PBANKA_1231000, 40S ribosomal protein S11, putative, Plasmodium berghei

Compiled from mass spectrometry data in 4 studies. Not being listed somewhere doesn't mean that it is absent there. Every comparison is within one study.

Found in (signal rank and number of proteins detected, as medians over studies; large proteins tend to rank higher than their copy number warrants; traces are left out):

• salivary gland (Anopheles gambiae with Plasmodium berghei)	rank 41 of 3000 (1 study)
• schizonts	rank 480 of 1800 (1 study)
• zygotes	rank 440 of 1200 (1 study)

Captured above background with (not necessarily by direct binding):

• mCherry-PP1c pull-down vs wild-type control pull-down — anti-RFP pull-downs from Plasmodium berghei ANKA schizonts — 2.1-fold (n=5)